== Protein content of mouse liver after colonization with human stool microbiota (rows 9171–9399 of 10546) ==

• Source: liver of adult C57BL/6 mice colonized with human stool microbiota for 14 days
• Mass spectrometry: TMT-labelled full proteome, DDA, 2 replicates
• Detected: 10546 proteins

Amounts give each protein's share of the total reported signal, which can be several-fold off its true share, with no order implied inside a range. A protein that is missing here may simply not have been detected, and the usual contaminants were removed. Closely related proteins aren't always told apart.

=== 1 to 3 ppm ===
gene	description
0610009B22Rik	RIKEN cDNA 0610009B22 gene
Acot6	Acyl-coenzyme A thioesterase 6
Adat2	tRNA-specific adenosine deaminase 2
Adcy7	Adenylate cyclase type 7
Adra1b	Alpha-1B adrenergic receptor
Agr2	Anterior gradient protein 2 homolog
Ajuba	LIM domain-containing protein ajuba
Amn1	Protein AMN1 homolog
Angpt1	Angiopoietin-1
Ankrd11	Ankyrin repeat domain-containing protein 11
Ano1	Anoctamin-1
Aqp7	Aquaporin-7
Armcx1	Armadillo repeat-containing X-linked protein 1
Asap3	Arf-GAP with SH3 domain, ANK repeat and PH domain-containing protein 3
Atg10	Ubiquitin-like-conjugating enzyme ATG10
Atp12a	Potassium-transporting ATPase alpha chain 2
Barhl2	BarH-like 2 homeobox protein
Bicra	BRD4-interacting chromatin-remodeling complex-associated protein
Bmi1	Polycomb complex protein BMI-1
Brd9	Bromodomain-containing protein 9
Bscl2	Seipin
C1qtnf3	Complement C1q tumor necrosis factor-related protein 3
C1qtnf5	Complement C1q tumor necrosis factor-related protein 5
Cacna1g	Voltage-dependent T-type calcium channel subunit alpha
Camta1	Calmodulin-binding transcription activator 1
Cblc	E3 ubiquitin-protein ligase CBL-C
Ccdc97	Coiled-coil domain-containing protein 97
Cck	Cholecystokinin
Ccl9	C-C motif chemokine 9
Ccnd3	G1/S-specific cyclin-D3
Ccndbp1	Cyclin-D1-binding protein 1
Cdh23	Cadherin-23
Cdyl	Chromodomain Y-like protein
Cenpc	Centromere protein C
Chadl	Chondroadherin-like protein
Chrac1	Chromatin accessibility complex protein 1
Chrna4	Neuronal acetylcholine receptor subunit alpha-4
Ckmt2	Creatine kinase S-type, mitochondrial
Cldn14	Claudin-14
Clk1	Dual specificity protein kinase CLK1
COA4	Cytochrome c oxidase assembly factor 4 homolog, mitochondrial
Col4a4	Collagen alpha-4(IV) chain
Cped1	Cadherin-like and PC-esterase domain-containing 1
Creb1	Cyclic AMP-responsive element-binding protein 1
Ctdspl	CTD small phosphatase-like protein
Cyp2b9	Cytochrome P450 2B9
Cyp4f16	Cytochrome P450 CYP4F16
Dcbld2	Discoidin, CUB and LCCL domain-containing protein 2
Dolpp1	Dolichyldiphosphatase 1
Dram2	DNA damage-regulated autophagy modulator protein 2
Drosha	Ribonuclease 3
Dtx2	Probable E3 ubiquitin-protein ligase DTX2
Dusp12	Dual specificity protein phosphatase 12
Dusp26	Dual specificity protein phosphatase 26
Dyrk1b	Dual specificity tyrosine-phosphorylation-regulated kinase 1B
Edem1	ER degradation-enhancing alpha-mannosidase-like protein 1
Eef1akmt4	EEF1A lysine methyltransferase 4
Efnb2	Ephrin-B2
Epc2	Enhancer of polycomb homolog 2
Epx	Eosinophil peroxidase
Erich1	Glutamate-rich 1
Fam118b	Protein FAM118B
Fam222b	Protein FAM222B
Fap	Prolyl endopeptidase FAP
Faxc	Failed axon connections homolog
Fbrsl1	Fibrosin-like 1
Fbxl3	F-box/LRR-repeat protein 3
Fbxw17	F-box and WD-40 domain protein 17
Fcgr4	Low affinity immunoglobulin gamma Fc region receptor III-A
Folr2	Folate receptor beta
Foxj2	Forkhead box protein J2
Furin	Furin
Fxyd5	FXYD domain-containing ion transport regulator 5
Galnt17	Polypeptide N-acetylgalactosaminyltransferase 17
Gemin7	Gem-associated protein 7
Glra2	Glycine receptor subunit alpha-2
Gm14743	Predicted gene 14743
Gm2663	Predicted gene 2663
Gm50478	Predicted gene, 50478
Gm55978	Small integral membrane protein 39
Gpr37	Prosaposin receptor GPR37
Gpr39	G-protein coupled receptor 39
Grin2d	Glutamate receptor ionotropic, NMDA 2D
Gsap	Gamma-secretase-activating protein
Hbp1	HMG box-containing protein 1
Hmgcll1	3-hydroxy-3-methylglutaryl-CoA lyase, cytoplasmic
Hps1	BLOC-3 complex member HPS1
Hpse	Heparanase
Hus1	Checkpoint protein HUS1
Ifi207	Interferon-activated gene 207
Ifi211	Interferon-activable protein 211
Igkv9-124	Immunoglobulin kappa chain variable 9-124
Igsf5	Immunoglobulin superfamily member 5
Islr	Immunoglobulin superfamily containing leucine-rich repeat protein
Itga2	Integrin alpha-2
Jtb	Protein JTB
Kansl3	KAT8 regulatory NSL complex subunit 3
Katnip	Katanin-interacting protein
Kbtbd3	Kelch repeat and BTB domain-containing protein 3
Kcnip1	A-type potassium channel modulatory protein KCNIP1
Kcnj12	ATP-sensitive inward rectifier potassium channel 12
Kcnk10	Potassium channel subfamily K member 10
Kctd5	BTB/POZ domain-containing protein KCTD5
Krt20	Keratin, type I cytoskeletal 20
Lhfpl6	LHFPL tetraspan subfamily member 6 protein
Lig1	DNA ligase 1
Lix1l	LIX1-like protein
Lrrcc1	Leucine-rich repeat and coiled-coil domain-containing protein 1
Ltbp1	Latent-transforming growth factor beta-binding protein 1
Marveld1	MARVEL domain-containing protein 1
Matk	Megakaryocyte-associated tyrosine-protein kinase
Megf9	Multiple epidermal growth factor-like domains protein 9
Mettl6	tRNA N(3)-cytidine methyltransferase METTL6
Mindy4	Probable ubiquitin carboxyl-terminal hydrolase MINDY-4
Mmp17	Matrix metalloproteinase-17
Mob3a	MOB kinase activator 3A
Mospd3	Motile sperm domain-containing protein 3
Mplkip	M-phase-specific PLK1-interacting protein
Mpo	Myeloperoxidase
Mpped2	Metallophosphoesterase MPPED2
Msl2	E3 ubiquitin-protein ligase MSL2
Mterf1b	Transcription termination factor 1b, mitochondrial
Mtnap1	Mitochondrial nucleoid-associated protein 1
Mturn	Maturin
Muc1	Mucin-1
Myom2	Myomesin 2
Naip2	Baculoviral IAP repeat-containing protein 1b
Neb	Nebulin
Nfkbie	NF-kappa-B inhibitor epsilon
Nlk	Serine/threonine-protein kinase NLK
Npy5r	Neuropeptide Y receptor type 5
Nsmce1	Non-structural maintenance of chromosomes element 1 homolog
Ntaq1	Protein N-terminal glutamine amidohydrolase
Onecut1	Hepatocyte nuclear factor 6
P03977	Ig kappa chain V-III region 50S10.1
Pabpc1l	Polyadenylate-binding protein 1-like
Papolg	Poly(A) polymerase gamma
Paqr5	Membrane progestin receptor gamma
Pcbp4	Poly(rC)-binding protein 4
Pcdhb20	Protocadherin beta 20
Pcdhga7	Protocadherin gamma subfamily A, 7
Pdcd2l	Programmed cell death protein 2-like
Peli2	E3 ubiquitin-protein ligase pellino homolog 2
Pkhd1	Fibrocystin
Plat	Tissue-type plasminogen activator
Plau	Urokinase-type plasminogen activator
Plekhh1	Pleckstrin homology domain-containing family H member 1
Plekhh3	Pleckstrin homology domain-containing family H member 3
Pms1	PMS1 homolog 1, mismatch repair system component
Ppp1r14b	Protein phosphatase 1 regulatory subunit 14B
Prkx	cAMP-dependent protein kinase catalytic subunit PRKX
Q8BGN9	Required for drug-induced death protein 1
Q9D2X8	Uncharacterized protein C8orf76 homolog
Q9D8L0	Uncharacterized protein C11orf52 homolog
Qpct	Glutaminyl-peptide cyclotransferase
Rab36	Ras-related protein Rab-36
Ranbp17	Ran-binding protein 17
Rchy1	RING finger and CHY zinc finger domain-containing protein 1
Reck	Reversion-inducing cysteine-rich protein with Kazal motifs
Rhbdl3	Rhomboid-related protein 3
Rims4	Regulating synaptic membrane exocytosis protein 4
Rnf125	E3 ubiquitin-protein ligase RNF125
Rnf157	E3 ubiquitin ligase Rnf157
Rnf2	E3 ubiquitin-protein ligase RING2
Rora	Nuclear receptor ROR-alpha
Rrn3	RNA polymerase I-specific transcription initiation factor RRN3
Rrp36	Ribosomal RNA processing protein 36 homolog
Rtn4rl1	Reticulon-4 receptor-like 1
Rtp3	Receptor-transporting protein 3
Rxrb	Retinoic acid receptor RXR-beta
Sall2	Sal-like protein 2
Samd4a	Protein Smaug homolog 1
Sap30	Histone deacetylase complex subunit SAP30
Sash3	SAM and SH3 domain-containing protein 3
Scoc	Short coiled-coil protein
Sema3e	Semaphorin-3E
Sema6a	Semaphorin-6A
Sesn1	Sestrin-1
Setd1b	Histone-lysine N-methyltransferase SETD1B
Sgk3	Serine/threonine-protein kinase Sgk3
Sh2b3	SH2B adapter protein 3
Siah2	E3 ubiquitin-protein ligase SIAH2
Slc25a39	Mitochondrial glutathione transporter SLC25A39
Slc26a2	Sulfate transporter
Slc35g1	Solute carrier family 35 member G1
Slc46a1	Proton-coupled folate transporter
Slitrk2	SLIT and NTRK-like protein 2
Smim22	Small integral membrane protein 22
Sntg2	Gamma-2-syntrophin
Sp1	Transcription factor Sp1
Sp2	Transcription factor Sp2
Spry3	Protein sprouty homolog 3
Spry4	Protein sprouty homolog 4
Ss18l1	Calcium-responsive transactivator
Ssbp2	Single-stranded DNA-binding protein 2
Sting1	Stimulator of interferon genes protein
Stk17b	Serine/threonine-protein kinase 17B
Taf5l	TAF5-like RNA polymerase II p300/CBP-associated factor-associated factor 65 kDa subunit 5L
Thbs4	Thrombospondin-4
Thra	Thyroid hormone receptor alpha
Ticam1	TIR domain-containing adapter molecule 1
Tmeff1	Tomoregulin-1
Tmem200b	Transmembrane protein 200B
Tmem51	Transmembrane protein 51
Tpbgl	Trophoblast glycoprotein-like
Traf5	TNF receptor-associated factor 5
Trex1	Three-prime repair exonuclease 1
Trim35	E3 ubiquitin-protein ligase TRIM35
Trim44	Tripartite motif-containing protein 44
Trmt10a	tRNA methyltransferase 10 homolog A
Tspan33	Tetraspanin-33
Ubiad1	UbiA prenyltransferase domain-containing protein 1
Unc5d	Netrin receptor UNC5D
Usp1	Ubiquitin carboxyl-terminal hydrolase 1
Usp28	Ubiquitin carboxyl-terminal hydrolase 28
Vamp5	Vesicle-associated membrane protein 5
Vcpkmt	Protein N-lysine methyltransferase METTL21D
Vip	VIP peptides
Vwa2	von Willebrand factor A domain-containing protein 2
Vwce	von Willebrand factor C and EGF domain-containing protein
Was	Actin nucleation-promoting factor WAS
Yeats2	YEATS domain-containing protein 2
Zbp1	Z-DNA-binding protein 1
Zcchc18	Zinc finger CCHC domain-containing protein 18
Zfp266	Zinc finger protein 266
Zfp444	Zinc finger protein 444
Zfp871	Zinc finger protein 871
Zmiz2	Zinc finger MIZ domain-containing protein 2
Znf524	Zinc finger protein 524